== Piperylin ==

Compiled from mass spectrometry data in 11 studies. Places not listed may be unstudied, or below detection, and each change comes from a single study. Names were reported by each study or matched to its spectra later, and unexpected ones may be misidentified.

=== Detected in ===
* buffalo jerky (Bison bison with Piper nigrum) — 1 study
* beef jerky (Bos taurus) — 1 study
* sausage (Bos taurus with Sus scrofa) — 1 study
* feces (Homo sapiens) — 1 study
* roasted turkey breast (Meleagris gallopavo) — 1 study
* skeletal muscle (Meleagris gallopavo) — 1 study
* leaf (Piper) — 1 study
* plant extract (Piper arboreum) — 1 study
* plant extract (Piper nigrum) — 1 study
* salami (food fermentation metagenome) — 1 study
* pickled zucchini (food fermentation metagenome) — 1 study
* cajun seasoning (food metagenome) — 1 study
* ramen seasoning (food metagenome) — 1 study
* crostini bread (food metagenome) — 1 study
* salad dressing (food metagenome) — 1 study
* prepared food (food metagenome) — 1 study
* cooked mushrooms (food metagenome) — 1 study
* cooked pork (food metagenome) — 1 study
* Spanish rice (food metagenome) — 1 study
* vegetable curry (food metagenome) — 1 study
* food (various food source organisms) — 1 study